## Large ribosomal subunit protein mL40 (mrpl40) in Danio rerio

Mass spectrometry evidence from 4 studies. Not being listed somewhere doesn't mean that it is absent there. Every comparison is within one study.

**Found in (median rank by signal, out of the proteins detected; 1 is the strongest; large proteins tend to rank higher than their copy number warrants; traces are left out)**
ventricle | no. 2000 of 5000 (1 study)
embryo | no. 2100 of 3800 (1 study)
larval trunk | no. 2700 of 5700 (1 study)
liver | no. 2800 of 5200 (1 study)